Os07g0158300 Os07g0158300 protein, Oryza sativa

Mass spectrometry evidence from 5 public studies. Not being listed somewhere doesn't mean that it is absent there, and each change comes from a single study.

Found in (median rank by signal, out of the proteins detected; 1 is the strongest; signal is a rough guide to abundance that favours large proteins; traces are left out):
• leaf  #1400 of 7700 (4 studies, 550 to 2700)
• shoot  #1500 of 4300 (1 study)
• shoot (Oryza sativa with Rhizoctonia solani)  #1600 of 4300 (1 study)

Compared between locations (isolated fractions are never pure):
• Oryza sativa; seed vs leaf: 2.9× lower (n=3)